**Pseudomonas aeruginosa mexF – Efflux pump membrane transporter**

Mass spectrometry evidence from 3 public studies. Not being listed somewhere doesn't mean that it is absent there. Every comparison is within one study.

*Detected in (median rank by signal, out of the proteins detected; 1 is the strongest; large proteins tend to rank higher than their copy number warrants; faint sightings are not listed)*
- cultured cells (Pseudomonas aeruginosa with Pseudomonas phage WCHPA-P1) [rank 2000 of 3400 (1 study)]

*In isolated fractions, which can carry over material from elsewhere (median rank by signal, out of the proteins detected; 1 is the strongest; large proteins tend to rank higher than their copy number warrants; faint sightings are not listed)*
- cultured cells, extracellular vesicles [rank 320 of 1800 (1 study)]

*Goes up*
- oxaborole-resistant mutant 5 vs wild type, in Pseudomonas aeruginosa cultured in LB medium to early stationary phase: quantified only in Mutant 5 (n=4)
- oxaborole-resistant mutant 7 vs wild type, in Pseudomonas aeruginosa cultured in LB medium to early stationary phase: quantified only in Mutant 7 (n=4)
- oxaborole-resistant mutant 10 vs wild type, in Pseudomonas aeruginosa cultured in LB medium to early stationary phase: quantified only in Mutant 10 (n=4)
- oxaborole-resistant mutant 11 vs wild type, in Pseudomonas aeruginosa cultured in LB medium to early stationary phase: quantified only in Mutant 11 (n=4)